## Saccharomyces cerevisiae YPL229W (Uncharacterized protein YPL229W)

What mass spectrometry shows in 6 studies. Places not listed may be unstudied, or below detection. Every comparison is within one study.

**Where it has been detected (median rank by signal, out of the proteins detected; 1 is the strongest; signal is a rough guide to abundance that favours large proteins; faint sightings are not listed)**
cultured cells — #2300 of 4000 (2 studies, 2200 to 2400)

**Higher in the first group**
wild-type Saccharomyces cerevisiae cells grown in SCD medium; tunicamycin (4 h) vs untreated: quantified only in WT tunicamycin 4 h (n=4)
Saccharomyces cerevisiae cells grown in synthetic complete glucose medium; ups1Δ vs wild type: 2.2x (n=4)
Saccharomyces cerevisiae BY4741 cells; 2 h glycerol at 37°C vs glucose, wild type: 2.4x (n=4)

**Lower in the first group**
whole-cell extract of alpha-factor G1-arrested Saccharomyces cerevisiae cells; Zeocin vs untreated, in wild-type cells: 1.5x (n=3)
whole-cell extract of alpha-factor G1-arrested Saccharomyces cerevisiae cells; Zeocin vs untreated, in arp8 deletion cells: 1.5x (n=3)